Wdr83 – WD repeat domain-containing protein 83, Mus musculus

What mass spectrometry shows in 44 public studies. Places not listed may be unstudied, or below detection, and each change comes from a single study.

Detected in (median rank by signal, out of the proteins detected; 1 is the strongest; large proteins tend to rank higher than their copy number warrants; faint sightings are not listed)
- microglia — #3800 of 7000 (3 studies, 3700 to 4900)
- E0771 cells — #3600 of 6000 (1 study)
- Neuro-2a cells — #4000 of 7200 (2 studies, 3700 to 4300)
- B16-F10 cells — #4200 of 7400 (1 study)
- posterior presomitic mesoderm — #4300 of 7800 (1 study)
- colon epithelium (Mus musculus with Citrobacter rodentium) — #3900 of 6300 (1 study)
- astrocytes — #3900 of 6100 (1 study)
- somites — #4400 of 7800 (1 study)
- Th2 cells — #4300 of 7100 (1 study)
- NSC-34 cells — #4200 of 6300 (1 study)
- Th17 cells — #4100 of 6000 (1 study)
- embryonic stem cells — #4500 of 7200 (5 studies, 3200 to 5000)
- anterior presomitic mesoderm — #4700 of 7800 (1 study)
- CD8+ T cells — #4600 of 7400 (4 studies, 4500 to 4800)
- CD4+ T cells — #4800 of 7600 (2 studies, 4100 to 5500)
- MH22a cells — #4400 of 6300 (1 study)
- liver — #4700 of 7200 (3 studies, 3400 to 6700)
- C2C12 cells — #4700 of 7200 (1 study)
- spermatocytes — #4700 of 7000 (1 study)
- round spermatids — #4700 of 7000 (1 study)
- IMG microglial cells — #4900 of 7300 (1 study)
- jejunum — #5000 of 7600 (2 studies, 3100 to 6900)
- blood progenitor cells — #5300 of 8300 (1 study)
- embryonic fibroblasts — #5200 of 7700 (1 study)
- intestinal epithelial cells — #5100 of 7300 (1 study)
- BV-2 cells — #5500 of 8100 (1 study)
- colon epithelial cells — #5400 of 7700 (1 study)
- spinal cord macrophages — #5700 of 8400 (1 study)
- kidney — #7000 of 11000 (1 study)

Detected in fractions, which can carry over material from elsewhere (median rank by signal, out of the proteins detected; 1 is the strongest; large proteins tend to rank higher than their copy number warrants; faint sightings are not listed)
- C2C12 cells, nucleus — #1600 of 5800 (1 study)

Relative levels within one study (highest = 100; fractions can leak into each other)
- microglia 100, BV-2 cells 31, cultured microglia 9
- fractions of neural stem cells: nucleus 100, cytosol 46, whole 43

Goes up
- wild-type C. rodentium-attached cells (6 dpi) vs uninfected — EpCAM+ colonic epithelial cells sorted from distal colon of C57BL/6 mice — 1.3-fold (n=3)
- CRM12 C. rodentium-attached cells (6 dpi) vs uninfected — EpCAM+ colonic epithelial cells sorted from distal colon of C57BL/6 mice — 1.3-fold (n=3)
- 2i + LIF medium vs serum + LIF medium — 46C mouse embryonic stem cells — 2.3-fold (n=2)
- Ndufs4 knockout vs non-targeting control — allograft tumors of mouse melanoma cells grown in C57BL/6 mice — 1.3-fold (n=4)

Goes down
- anti-IgM + anti-CD40 (40 h) vs naive — B cells purified from lymph nodes of adult C57BL/6 mice — 1.6-fold (n=3)
- CD3/CD28 stimulation for 48 h vs not stimulated, Foxk1 knockout — CD8+ T cells from wild-type mice — 1.6-fold (n=4)
- epiblast-like cells (48 h differentiation) vs naive embryonic stem cells, both wild type — epiblast-like cells differentiated for 48 h from mouse J1 embryonic stem cells vs naive mouse J1 embryonic stem cells cultured in 2i/LIF — 4-fold (n=3)
- IL-4 vs untreated — cultured primary mouse mast cells — 1.7-fold (n=4)
- IgE and IL-4 vs untreated — cultured primary mouse mast cells — 2.1-fold (n=4)
- round spermatids vs late diplotene spermatocytes — sorted male germ cells from mouse testis — 1.8-fold (n=3)

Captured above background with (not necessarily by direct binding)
- mTurbo-RBM7 (10 min biotin) vs untagged cells (10 min biotin) — streptavidin pull-downs from mouse embryonic stem cells — quantified only in RBM7 10 min (n=3)

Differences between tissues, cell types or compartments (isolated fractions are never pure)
- nucleus vs whole cell input — mouse neural stem cells — 2.3-fold higher (n=4)
- nucleus vs cytosol — mouse neural stem cells — 2.2-fold higher (n=4)